# VC_0665 (Sigma-54 dependent transcriptional regulator), Vibrio cholerae

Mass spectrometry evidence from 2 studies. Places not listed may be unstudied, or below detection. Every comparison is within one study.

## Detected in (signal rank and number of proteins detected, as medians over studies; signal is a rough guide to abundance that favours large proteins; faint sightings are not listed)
cultured cells	no. 450 of 2200 (1 study)

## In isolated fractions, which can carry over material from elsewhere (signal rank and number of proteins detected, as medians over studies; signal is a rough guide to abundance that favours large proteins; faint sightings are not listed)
cultured cells, membranes	no. 320 of 1700 (1 study)

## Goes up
Vibrio cholerae cells; rpoN knockout vs wild type: 2.3× (n=4)
Vibrio cholerae cells; luxO knockout vs wild type: 1.5× (n=4)
Vibrio cholerae N16961 cells; rpoN knockout vs parent strain: 1.4× (n=4)
Vibrio cholerae N16961 cells; hapR complemented vs parent strain: 1.4× (n=4)

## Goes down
Vibrio cholerae cells; luxO and hapR double knockout vs luxO knockout: 1.3× (n=4)